Title: nampt2 Nicotinamide phosphoribosyltransferase in Danio rerio [F1RDZ8]

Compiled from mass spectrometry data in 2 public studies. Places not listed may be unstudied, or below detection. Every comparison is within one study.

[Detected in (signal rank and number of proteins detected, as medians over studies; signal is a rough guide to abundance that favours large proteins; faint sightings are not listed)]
- gastrointestinal tract; no. 860 of 1700 (1 study)
- PAC2 cells; no. 4300 of 6400 (1 study)

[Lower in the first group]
- day 28 (late stationary phase) vs day 4 (early exponential phase) [zebrafish PAC2 embryonic cell line cultured cells]: 1.6x (n=3)
- day 18 (early stationary phase) vs day 7 (mid-exponential phase) [zebrafish PAC2 embryonic cell line cultured cells]: 1.8x (n=3)